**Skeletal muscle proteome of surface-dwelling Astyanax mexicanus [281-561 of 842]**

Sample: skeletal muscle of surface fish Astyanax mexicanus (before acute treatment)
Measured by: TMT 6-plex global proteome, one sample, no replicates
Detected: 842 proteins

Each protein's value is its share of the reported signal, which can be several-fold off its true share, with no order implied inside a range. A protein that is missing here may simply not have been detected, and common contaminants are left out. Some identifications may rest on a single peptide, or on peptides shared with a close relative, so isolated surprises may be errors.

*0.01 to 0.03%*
{"Gene or accession": "AAK71711.1", "Protein name": "ATP synthase 6 (mitochondrion)"}
{"Gene or accession": "BAK42008.1", "Protein name": "cytochrome oxidase subunit 2 (mitochondrion)"}
{"Gene or accession": "XP_007227826.2", "Protein name": "60 kDa heat shock protein, mitochondrial"}
{"Gene or accession": "XP_007228129.2", "Protein name": "nucleosome assembly protein 1-like 4 isoform X1"}
{"Gene or accession": "XP_007228131.1", "Protein name": "carnitine O-palmitoyltransferase 1, liver isoform-like isoform X1"}
{"Gene or accession": "XP_007228168.1", "Protein name": "troponin I, fast skeletal muscle-like"}
{"Gene or accession": "XP_007228569.1", "Protein name": "ras-related protein Rap-1A"}
{"Gene or accession": "XP_007228940.2", "Protein name": "2,4-dienoyl-CoA reductase, mitochondrial isoform X1"}
{"Gene or accession": "XP_007229339.2", "Protein name": "annexin A5-like"}
{"Gene or accession": "XP_007230182.1", "Protein name": "reticulon-4 isoform X6"}
{"Gene or accession": "XP_007230281.2", "Protein name": "replication factor C subunit 1"}
{"Gene or accession": "XP_007230390.1", "Protein name": "very-long-chain (3R)-3-hydroxyacyl-CoA dehydratase 1"}
{"Gene or accession": "XP_007230644.2", "Protein name": "uncharacterized protein LOC103026012"}
{"Gene or accession": "XP_007230825.2", "Protein name": "nucleoside diphosphate kinase A2"}
{"Gene or accession": "XP_007231091.1", "Protein name": "clathrin heavy chain 1 isoform X1"}
{"Gene or accession": "XP_007231134.1", "Protein name": "40S ribosomal protein S20"}
{"Gene or accession": "XP_007231202.1", "Protein name": "40S ribosomal protein S19"}
{"Gene or accession": "XP_007231524.2", "Protein name": "sorbitol dehydrogenase-like"}
{"Gene or accession": "XP_007231977.1", "Protein name": "60S ribosomal protein L10a"}
{"Gene or accession": "XP_007232353.1", "Protein name": "ras-related protein Rap-1b"}
{"Gene or accession": "XP_007232364.1", "Protein name": "delta(3,5)-Delta(2,4)-dienoyl-CoA isomerase, mitochondrial"}
{"Gene or accession": "XP_007233078.1", "Protein name": "proteasome subunit alpha type-7"}
{"Gene or accession": "XP_007233094.2", "Protein name": "transmembrane protein 109 isoform X1"}
{"Gene or accession": "XP_007233117.2", "Protein name": "homeobox protein PKNOX1 isoform X1"}
{"Gene or accession": "XP_007233494.1", "Protein name": "myosin regulatory light polypeptide 9-like"}
{"Gene or accession": "XP_007233522.2", "Protein name": "protein-L-isoaspartate(D-aspartate) O-methyltransferase isoform X1"}
{"Gene or accession": "XP_007234034.1", "Protein name": "cytochrome b-c1 complex subunit 9"}
{"Gene or accession": "XP_007234193.1", "Protein name": "profilin-1-like"}
{"Gene or accession": "XP_007234388.1", "Protein name": "protein disulfide-isomerase A3"}
{"Gene or accession": "XP_007234735.2", "Protein name": "adenylosuccinate synthetase isozyme 2"}
{"Gene or accession": "XP_007235469.2", "Protein name": "high mobility group-T protein-like"}
{"Gene or accession": "XP_007235561.1", "Protein name": "60S ribosomal protein L31"}
{"Gene or accession": "XP_007235722.1", "Protein name": "EH domain-containing protein 2 isoform X1"}
{"Gene or accession": "XP_007235950.2", "Protein name": "serine/threonine-protein phosphatase alpha-2 isoform"}
{"Gene or accession": "XP_007236169.1", "Protein name": "NADH-cytochrome b5 reductase 3"}
{"Gene or accession": "XP_007236326.1", "Protein name": "NADH dehydrogenase [ubiquinone] 1 alpha subcomplex subunit 2"}
{"Gene or accession": "XP_007236527.2", "Protein name": "heterogeneous nuclear ribonucleoprotein A0-like"}
{"Gene or accession": "XP_007236708.2", "Protein name": "NADH dehydrogenase [ubiquinone] 1 beta subcomplex subunit 5, mitochondrial"}
{"Gene or accession": "XP_007237623.2", "Protein name": "40S ribosomal protein S6"}
{"Gene or accession": "XP_007238257.1", "Protein name": "hemoglobin subunit beta-like"}
{"Gene or accession": "XP_007238259.2", "Protein name": "hemoglobin subunit alpha-like"}
{"Gene or accession": "XP_007238300.1", "Protein name": "ATP synthase-coupling factor 6, mitochondrial"}
{"Gene or accession": "XP_007238486.1", "Protein name": "NADH dehydrogenase [ubiquinone] 1 alpha subcomplex subunit 13"}
{"Gene or accession": "XP_007239219.2", "Protein name": "ubiquitin-like modifier-activating enzyme 1"}
{"Gene or accession": "XP_007239705.2", "Protein name": "pyruvate kinase PKM isoform X2"}
{"Gene or accession": "XP_007239828.1", "Protein name": "caveolae-associated protein 1-like"}
{"Gene or accession": "XP_007240094.1", "Protein name": "myosin regulatory light chain 2, smooth muscle minor isoform-like"}
{"Gene or accession": "XP_007240209.2", "Protein name": "puromycin-sensitive aminopeptidase"}
{"Gene or accession": "XP_007240416.1", "Protein name": "core histone macro-H2A.2"}
{"Gene or accession": "XP_007241340.1", "Protein name": "14-3-3 protein beta/alpha-A-like"}
{"Gene or accession": "XP_007242077.1", "Protein name": "40S ribosomal protein S4, X isoform"}
{"Gene or accession": "XP_007242101.3", "Protein name": "T-complex protein 1 subunit eta"}
{"Gene or accession": "XP_007242808.1", "Protein name": "fibrinogen beta chain"}
{"Gene or accession": "XP_007243307.1", "Protein name": "myosin-6"}
{"Gene or accession": "XP_007244789.1", "Protein name": "40S ribosomal protein S25"}
{"Gene or accession": "XP_007244953.1", "Protein name": "NADH dehydrogenase [ubiquinone] iron-sulfur protein 3, mitochondrial"}
{"Gene or accession": "XP_007244969.3", "Protein name": "prothrombin"}
{"Gene or accession": "XP_007245170.1", "Protein name": "40S ribosomal protein S8"}
{"Gene or accession": "XP_007245596.1", "Protein name": "alcohol dehydrogenase class-3"}
{"Gene or accession": "XP_007245773.1", "Protein name": "elongation factor 1-alpha"}
{"Gene or accession": "XP_007245775.1", "Protein name": "60S ribosomal protein L11"}
{"Gene or accession": "XP_007246229.2", "Protein name": "lamin-B2"}
{"Gene or accession": "XP_007246979.2", "Protein name": "myosin-binding protein C, cardiac-type isoform X1"}
{"Gene or accession": "XP_007247231.2", "Protein name": "succinyl-CoA:3-ketoacid coenzyme A transferase 1, mitochondrial"}
{"Gene or accession": "XP_007247803.2", "Protein name": "prolargin"}
{"Gene or accession": "XP_007248668.1", "Protein name": "14-3-3 protein gamma-B"}
{"Gene or accession": "XP_007249015.2", "Protein name": "ribosomal protein S6 kinase alpha-3 isoform X1"}
{"Gene or accession": "XP_007249105.1", "Protein name": "cystatin-B"}
{"Gene or accession": "XP_007249327.2", "Protein name": "interleukin enhancer-binding factor 2"}
{"Gene or accession": "XP_007249380.1", "Protein name": "myelin P2 protein-like"}
{"Gene or accession": "XP_007250275.1", "Protein name": "dehydrogenase/reductase SDR family member 4-like"}
{"Gene or accession": "XP_007250310.2", "Protein name": "uncharacterized protein LOC103034687"}
{"Gene or accession": "XP_007250702.2", "Protein name": "phosphoglucomutase-1-like"}
{"Gene or accession": "XP_007251112.2", "Protein name": "acidic repeat-containing protein-like"}
{"Gene or accession": "XP_007251241.1", "Protein name": "parvalbumin alpha"}
{"Gene or accession": "XP_007251394.1", "Protein name": "1-acyl-sn-glycerol-3-phosphate acyltransferase gamma"}
{"Gene or accession": "XP_007251524.2", "Protein name": "delta-1-pyrroline-5-carboxylate dehydrogenase, mitochondrial"}
{"Gene or accession": "XP_007251538.1", "Protein name": "40S ribosomal protein S23"}
{"Gene or accession": "XP_007251805.2", "Protein name": "ubiquitin carboxyl-terminal hydrolase isozyme L3"}
{"Gene or accession": "XP_007252348.1", "Protein name": "NADH dehydrogenase [ubiquinone] 1 beta subcomplex subunit 4"}
{"Gene or accession": "XP_007252494.1", "Protein name": "alpha-aminoadipic semialdehyde dehydrogenase"}
{"Gene or accession": "XP_007254136.2", "Protein name": "histone-lysine N-methyltransferase SMYD1 isoform X1"}
{"Gene or accession": "XP_007254888.1", "Protein name": "60S ribosomal protein L24"}
{"Gene or accession": "XP_007255791.1", "Protein name": "eukaryotic translation initiation factor 5A-1"}
{"Gene or accession": "XP_007255889.2", "Protein name": "heat shock protein beta-1-like"}
{"Gene or accession": "XP_007255996.2", "Protein name": "ictacalcin-like"}
{"Gene or accession": "XP_007256321.2", "Protein name": "2',3'-cyclic-nucleotide 3'-phosphodiesterase"}
{"Gene or accession": "XP_007256373.2", "Protein name": "prohibitin"}
{"Gene or accession": "XP_007256404.2", "Protein name": "keratin, type I cytoskeletal 18"}
{"Gene or accession": "XP_007256742.1", "Protein name": "mitochondrial carnitine/acylcarnitine carrier protein"}
{"Gene or accession": "XP_007256840.2", "Protein name": "methylcrotonoyl-CoA carboxylase subunit alpha, mitochondrial"}
{"Gene or accession": "XP_007256932.1", "Protein name": "40S ribosomal protein S9"}
{"Gene or accession": "XP_007257045.2", "Protein name": "carnitine O-acetyltransferase isoform X1"}
{"Gene or accession": "XP_007257094.1", "Protein name": "beta-sarcoglycan"}
{"Gene or accession": "XP_007257211.1", "Protein name": "40S ribosomal protein SA"}
{"Gene or accession": "XP_007257791.1", "Protein name": "NADH dehydrogenase [ubiquinone] 1 beta subcomplex subunit 9"}
{"Gene or accession": "XP_007257821.1", "Protein name": "40S ribosomal protein S3"}
{"Gene or accession": "XP_007257872.2", "Protein name": "prenylcysteine oxidase-like"}
{"Gene or accession": "XP_007258600.1", "Protein name": "high mobility group protein B1-like"}
{"Gene or accession": "XP_007258827.2", "Protein name": "gamma-synuclein isoform X1"}
{"Gene or accession": "XP_007259536.1", "Protein name": "peroxiredoxin-6"}
{"Gene or accession": "XP_007260361.2", "Protein name": "ras-related protein Rab-28 isoform X2"}
{"Gene or accession": "XP_007260810.2", "Protein name": "beta-galactoside-binding lectin-like"}
{"Gene or accession": "XP_015456479.2", "Protein name": "proteoglycan 4-like"}
{"Gene or accession": "XP_015458174.2", "Protein name": "histone H1-like"}
{"Gene or accession": "XP_015459023.2", "Protein name": "10 kDa heat shock protein, mitochondrial"}
{"Gene or accession": "XP_015459959.2", "Protein name": "troponin I, slow skeletal muscle-like"}
{"Gene or accession": "XP_015461291.2", "Protein name": "NADH dehydrogenase [ubiquinone] iron-sulfur protein 6, mitochondrial"}
{"Gene or accession": "XP_015462284.1", "Protein name": "troponin I, slow skeletal muscle-like"}
{"Gene or accession": "XP_015462663.1", "Protein name": "glutathione peroxidase 1"}
{"Gene or accession": "XP_015463151.1", "Protein name": "tropomyosin alpha-4 chain-like isoform X1"}
{"Gene or accession": "XP_015464209.2", "Protein name": "superoxide dismutase"}
{"Gene or accession": "XP_022517784.1", "Protein name": "elongin-B-like, partial"}
{"Gene or accession": "XP_022518281.1", "Protein name": "alpha-1-antitrypsin homolog"}
{"Gene or accession": "XP_022518359.1", "Protein name": "phosphoglucomutase-like protein 5"}
{"Gene or accession": "XP_022518699.1", "Protein name": "NADH dehydrogenase [ubiquinone] 1 beta subcomplex subunit 8, mitochondrial"}
{"Gene or accession": "XP_022518973.1", "Protein name": "transitional endoplasmic reticulum ATPase"}
{"Gene or accession": "XP_022518996.1", "Protein name": "complement C3-like"}
{"Gene or accession": "XP_022519956.1", "Protein name": "collagen alpha-3(VI) chain-like"}
{"Gene or accession": "XP_022520311.1", "Protein name": "short-chain specific acyl-CoA dehydrogenase, mitochondrial"}
{"Gene or accession": "XP_022521334.1", "Protein name": "calpain small subunit 1-like isoform X1"}
{"Gene or accession": "XP_022521520.1", "Protein name": "myosin regulatory light chain 2, ventricular/cardiac muscle isoform"}
{"Gene or accession": "XP_022521676.1", "Protein name": "phosphorylase b kinase regulatory subunit beta"}
{"Gene or accession": "XP_022521706.1", "Protein name": "mth938 domain-containing protein"}
{"Gene or accession": "XP_022521763.1", "Protein name": "voltage-dependent anion-selective channel protein 2"}
{"Gene or accession": "XP_022521902.1", "Protein name": "atypical kinase COQ8A, mitochondrial"}
{"Gene or accession": "XP_022522752.1", "Protein name": "NADH dehydrogenase [ubiquinone] 1 beta subcomplex subunit 10"}
{"Gene or accession": "XP_022522756.1", "Protein name": "apoptosis-inducing factor 1, mitochondrial isoform X1"}
{"Gene or accession": "XP_022523069.1", "Protein name": "myelin basic protein-like"}
{"Gene or accession": "XP_022523199.1", "Protein name": "calcium/calmodulin-dependent protein kinase type II subunit beta isoform X1"}
{"Gene or accession": "XP_022523247.1", "Protein name": "cardiomyopathy-associated protein 5"}
{"Gene or accession": "XP_022523437.1", "Protein name": "NADH dehydrogenase [ubiquinone] 1 subunit C2-like, partial"}
{"Gene or accession": "XP_022523898.1", "Protein name": "mitochondrial carrier homolog 2"}
{"Gene or accession": "XP_022524152.1", "Protein name": "glutathione S-transferase theta-1-like"}
{"Gene or accession": "XP_022524196.1", "Protein name": "parvalbumin-7-like"}
{"Gene or accession": "XP_022524230.1", "Protein name": "major vault protein isoform X1"}
{"Gene or accession": "XP_022524240.1", "Protein name": "adenylosuccinate lyase isoform X1"}
{"Gene or accession": "XP_022524382.1", "Protein name": "glyceraldehyde-3-phosphate dehydrogenase 2 isoform X1"}
{"Gene or accession": "XP_022525267.1", "Protein name": "antihemorrhagic factor cHLP-B-like"}
{"Gene or accession": "XP_022525436.1", "Protein name": "guanidinoacetate N-methyltransferase"}
{"Gene or accession": "XP_022525484.1", "Protein name": "complement factor H-like"}
{"Gene or accession": "XP_022525823.1", "Protein name": "40S ribosomal protein S13"}
{"Gene or accession": "XP_022527095.1", "Protein name": "laminin subunit beta-1-like"}
{"Gene or accession": "XP_022527114.1", "Protein name": "voltage-dependent calcium channel subunit alpha-2/delta-1-like"}
{"Gene or accession": "XP_022527456.1", "Protein name": "aldose reductase-like isoform X3"}
{"Gene or accession": "XP_022527459.1", "Protein name": "aldose reductase-like"}
{"Gene or accession": "XP_022527740.1", "Protein name": "long-chain-fatty-acid--CoA ligase 1-like"}
{"Gene or accession": "XP_022527922.1", "Protein name": "isocitrate dehydrogenase"}
{"Gene or accession": "XP_022529764.1", "Protein name": "apolipoprotein A-IV-like"}
{"Gene or accession": "XP_022529941.1", "Protein name": "protein S100-A1-like"}
{"Gene or accession": "XP_022529966.1", "Protein name": "sodium/potassium-transporting ATPase subunit gamma-like isoform X1"}
{"Gene or accession": "XP_022529975.1", "Protein name": "14-3-3 protein beta/alpha-A-like"}
{"Gene or accession": "XP_022530019.1", "Protein name": "cullin-5"}
{"Gene or accession": "XP_022530304.1", "Protein name": "peroxiredoxin-1"}
{"Gene or accession": "XP_022530674.1", "Protein name": "small integral membrane protein 11A-like"}
{"Gene or accession": "XP_022530725.1", "Protein name": "succinate dehydrogenase [ubiquinone] cytochrome b small subunit, mitochondrial"}
{"Gene or accession": "XP_022530838.1", "Protein name": "immunoglobulin-like and fibronectin type III domain-containing protein 1"}
{"Gene or accession": "XP_022530839.1", "Protein name": "immunoglobulin-like and fibronectin type III domain-containing protein 1"}
{"Gene or accession": "XP_022531001.1", "Protein name": "elongation factor 1-beta"}
{"Gene or accession": "XP_022531090.1", "Protein name": "tubulin alpha-1A chain-like"}
{"Gene or accession": "XP_022531389.1", "Protein name": "immunoglobulin-like and fibronectin type III domain-containing protein 1"}
{"Gene or accession": "XP_022531457.1", "Protein name": "myosin heavy chain, fast skeletal muscle"}
{"Gene or accession": "XP_022531622.1", "Protein name": "enoyl-CoA delta isomerase 1, mitochondrial"}
{"Gene or accession": "XP_022531629.1", "Protein name": "delta-sarcoglycan"}
{"Gene or accession": "XP_022531740.1", "Protein name": "dihydrolipoyllysine-residue acetyltransferase component of pyruvate dehydrogenase complex, mitochondrial"}
{"Gene or accession": "XP_022531883.1", "Protein name": "myozenin-2-like"}
{"Gene or accession": "XP_022531908.1", "Protein name": "barrier-to-autointegration factor"}
{"Gene or accession": "XP_022531998.1", "Protein name": "PDZ and LIM domain protein 7 isoform X2"}
{"Gene or accession": "XP_022532281.1", "Protein name": "gelsolin-like isoform X1"}
{"Gene or accession": "XP_022532285.1", "Protein name": "calpastatin isoform X1"}
{"Gene or accession": "XP_022532320.1", "Protein name": "glutaredoxin-1"}
{"Gene or accession": "XP_022532798.1", "Protein name": "junctophilin-2 isoform X1"}
{"Gene or accession": "XP_022532949.1", "Protein name": "hematopoietic progenitor cell antigen CD34-like"}
{"Gene or accession": "XP_022533107.1", "Protein name": "cytochrome c oxidase subunit 4 isoform 2, mitochondrial-like isoform X1"}
{"Gene or accession": "XP_022533612.1", "Protein name": "laminin subunit gamma-1"}
{"Gene or accession": "XP_022534031.1", "Protein name": "NADH dehydrogenase [ubiquinone] iron-sulfur protein 2, mitochondrial"}
{"Gene or accession": "XP_022534625.1", "Protein name": "tropomyosin alpha-1 chain-like isoform X1"}
{"Gene or accession": "XP_022534743.1", "Protein name": "phosphorylase b kinase gamma catalytic chain, skeletal muscle/heart isoform"}
{"Gene or accession": "XP_022534849.1", "Protein name": "carbonic anhydrase-like"}
{"Gene or accession": "XP_022535082.1", "Protein name": "dihydropyridine-sensitive L-type skeletal muscle calcium channel subunit alpha-1-like"}
{"Gene or accession": "XP_022535688.1", "Protein name": "liprin-beta-2-like"}
{"Gene or accession": "XP_022536479.1", "Protein name": "ubiquitin-conjugating enzyme E2 L3"}
{"Gene or accession": "XP_022536649.1", "Protein name": "hydroxysteroid dehydrogenase-like protein 2"}
{"Gene or accession": "XP_022537014.1", "Protein name": "lamin-B1 isoform X1"}
{"Gene or accession": "XP_022537292.1", "Protein name": "protein NDRG2-like"}
{"Gene or accession": "XP_022537915.1", "Protein name": "cullin-associated NEDD8-dissociated protein 1"}
{"Gene or accession": "XP_022538157.1", "Protein name": "tubulin alpha-1C chain-like"}
{"Gene or accession": "XP_022539131.1", "Protein name": "myosin-9"}
{"Gene or accession": "XP_022539161.1", "Protein name": "golgin subfamily B member 1-like"}
{"Gene or accession": "XP_022540145.1", "Protein name": "high mobility group protein B2"}
{"Gene or accession": "XP_022540392.1", "Protein name": "vinculin isoform X1"}
{"Gene or accession": "XP_022540497.1", "Protein name": "calcium uniporter protein, mitochondrial"}
{"Gene or accession": "XP_022541169.1", "Protein name": "alanine aminotransferase 2-like isoform X1"}
{"Gene or accession": "XP_022542002.1", "Protein name": "NADH dehydrogenase [ubiquinone] 1 beta subcomplex subunit 6"}
{"Gene or accession": "XP_022542378.1", "Protein name": "annexin A11-like"}
{"Gene or accession": "XP_022542383.1", "Protein name": "collagen alpha-3(VI) chain"}

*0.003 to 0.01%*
{"Id": "XP_007227836.2", "Name": "citrate lyase subunit beta-like protein, mitochondrial isoform X1"}
{"Id": "XP_007228169.1", "Name": "troponin I, fast skeletal muscle-like"}
{"Id": "XP_007230008.1", "Name": "ADP-ribosylation factor 1-like"}
{"Id": "XP_007230434.1", "Name": "ras-related protein Rab-15-like"}
{"Id": "XP_007230986.2", "Name": "creatine kinase B-type-like"}
{"Id": "XP_007231049.1", "Name": "thioredoxin-like protein 1 isoform X1"}
{"Id": "XP_007231555.1", "Name": "tubulin beta-1 chain"}
{"Id": "XP_007231761.2", "Name": "T-complex protein 1 subunit zeta"}
{"Id": "XP_007232521.2", "Name": "plasminogen activator inhibitor 1 RNA-binding protein-like"}
{"Id": "XP_007232624.2", "Name": "serine--tRNA ligase, cytoplasmic"}
{"Id": "XP_007232786.2", "Name": "myozenin-2 isoform X1"}
{"Id": "XP_007234192.2", "Name": "beta-enolase"}
{"Id": "XP_007234496.1", "Name": "60S ribosomal protein L23"}
{"Id": "XP_007235360.1", "Name": "macrophage migration inhibitory factor"}
{"Id": "XP_007236608.1", "Name": "mitochondrial import inner membrane translocase subunit Tim13"}
{"Id": "XP_007236767.2", "Name": "1,4-alpha-glucan-branching enzyme"}
{"Id": "XP_007240017.1", "Name": "low molecular weight phosphotyrosine protein phosphatase isoform X1"}
{"Id": "XP_007240051.1", "Name": "vimentin-like"}
{"Id": "XP_007240517.1", "Name": "phosphatidylethanolamine-binding protein 1-like"}
{"Id": "XP_007241257.2", "Name": "adenosylhomocysteinase"}
{"Id": "XP_007243207.2", "Name": "synemin-like"}
{"Id": "XP_007243268.1", "Name": "F-actin-capping protein subunit alpha-1"}
{"Id": "XP_007244661.1", "Name": "60S ribosomal protein L13a"}
{"Id": "XP_007245871.1", "Name": "vesicle-trafficking protein SEC22b-B isoform X1"}
{"Id": "XP_007247941.1", "Name": "proteasome subunit beta type-2"}
{"Id": "XP_007248366.2", "Name": "peripherin isoform X1"}
{"Id": "XP_007249957.2", "Name": "mimecan-like"}
{"Id": "XP_007251172.1", "Name": "glial fibrillary acidic protein"}
{"Id": "XP_007252041.2", "Name": "D-aspartate oxidase-like"}
{"Id": "XP_007252765.2", "Name": "troponin T, cardiac muscle isoforms-like isoform X2"}
{"Id": "XP_007252906.1", "Name": "bisphosphoglycerate mutase"}
{"Id": "XP_007252953.2", "Name": "sorting and assembly machinery component 50 homolog A"}
{"Id": "XP_007253431.2", "Name": "golgin subfamily A member 6-like protein 22"}
{"Id": "XP_007253503.2", "Name": "reticulon-1-A-like isoform X1"}
{"Id": "XP_007254289.2", "Name": "keratin, type I cytoskeletal 18-like"}
{"Id": "XP_007254456.2", "Name": "ADP/ATP translocase 2"}
{"Id": "XP_007254604.1", "Name": "proteasome subunit alpha type-5"}
{"Id": "XP_007255029.1", "Name": "annexin A4"}
{"Id": "XP_007255993.2", "Name": "protein S100-B-like"}
{"Id": "XP_007256519.1", "Name": "isochorismatase domain-containing protein 2"}
{"Id": "XP_007257292.2", "Name": "dehydrogenase/reductase SDR family member 7C"}
{"Id": "XP_007257763.2", "Name": "vitamin D-binding protein isoform X1"}
{"Id": "XP_007259311.3", "Name": "nebulin-related-anchoring protein"}
{"Id": "XP_007259662.1", "Name": "fructose-bisphosphate aldolase C"}
{"Id": "XP_015456924.2", "Name": "thioredoxin-like"}
{"Id": "XP_015462026.2", "Name": "proteasome subunit alpha type-3"}
{"Id": "XP_022517699.1", "Name": "glutathione S-transferase A-like"}
{"Id": "XP_022519095.1", "Name": "laminin subunit alpha-2"}
{"Id": "XP_022519138.1", "Name": "3-hydroxyisobutyrate dehydrogenase, mitochondrial"}
{"Id": "XP_022519289.1", "Name": "protein kinase C and casein kinase substrate in neurons protein 2-like"}
{"Id": "XP_022519702.1", "Name": "tenascin-R"}
{"Id": "XP_022519754.1", "Name": "MICOS complex subunit MIC26"}
{"Id": "XP_022520576.1", "Name": "PDZ and LIM domain protein 5-like"}
{"Id": "XP_022522252.1", "Name": "neurofilament light polypeptide isoform X2"}
{"Id": "XP_022523072.1", "Name": "plectin-like"}
{"Id": "XP_022523336.1", "Name": "kelch-like protein 20 isoform X1"}
{"Id": "XP_022523771.1", "Name": "very-long-chain enoyl-CoA reductase-like"}
{"Id": "XP_022523881.1", "Name": "26S proteasome regulatory subunit 6A"}
{"Id": "XP_022524379.1", "Name": "acyl-CoA-binding domain-containing protein 7, partial"}
{"Id": "XP_022524476.1", "Name": "periostin-like isoform X3"}
{"Id": "XP_022524556.1", "Name": "alpha-2-macroglobulin-like"}
{"Id": "XP_022524563.1", "Name": "kinesin-like protein KIF20B isoform X1"}
{"Id": "XP_022524600.1", "Name": "myosin heavy chain, fast skeletal muscle-like isoform X1"}
{"Id": "XP_022524775.1", "Name": "leucine-rich repeat-containing protein 20"}
{"Id": "XP_022525092.1", "Name": "protein ADP-ribosylarginine hydrolase-like"}
{"Id": "XP_022525474.1", "Name": "vitellogenin-like"}
{"Id": "XP_022526962.1", "Name": "glycogen debranching enzyme-like"}
{"Id": "XP_022527180.1", "Name": "rho GDP-dissociation inhibitor 1"}
{"Id": "XP_022527480.1", "Name": "branched-chain-amino-acid aminotransferase, cytosolic isoform X1"}
{"Id": "XP_022527543.1", "Name": "sorting and assembly machinery component 50 homolog B"}
{"Id": "XP_022527620.1", "Name": "carnitine O-acetyltransferase-like"}
{"Id": "XP_022528376.1", "Name": "chloride intracellular channel protein 4"}
{"Id": "XP_022529631.1", "Name": "vesicle-associated membrane protein-associated protein A isoform X1"}
{"Id": "XP_022530352.1", "Name": "propionyl-CoA carboxylase alpha chain, mitochondrial"}
{"Id": "XP_022531065.1", "Name": "keratin, type I cytoskeletal 18-like"}
{"Id": "XP_022535055.1", "Name": "glutathione S-transferase Mu 3-like"}
{"Id": "XP_022538228.1", "Name": "C-_U-editing enzyme APOBEC-2-like"}
{"Id": "XP_022538653.1", "Name": "hsc70-interacting protein"}
{"Id": "XP_022538807.1", "Name": "asparagine synthetase [glutamine-hydrolyzing]-like isoform X1"}
{"Id": "XP_022539568.1", "Name": "ubiquinone biosynthesis protein COQ9, mitochondrial isoform X1"}
{"Id": "XP_022540336.1", "Name": "collagen alpha-1(XII) chain isoform X1"}
{"Id": "XP_022540477.1", "Name": "40S ribosomal protein S24 isoform X1"}
{"Id": "XP_022540978.1", "Name": "cofilin-2-like"}
{"Id": "XP_022541204.1", "Name": "uncharacterized protein LOC103026331"}
{"Id": "XP_022541672.1", "Name": "40S ribosomal protein S7 isoform X1"}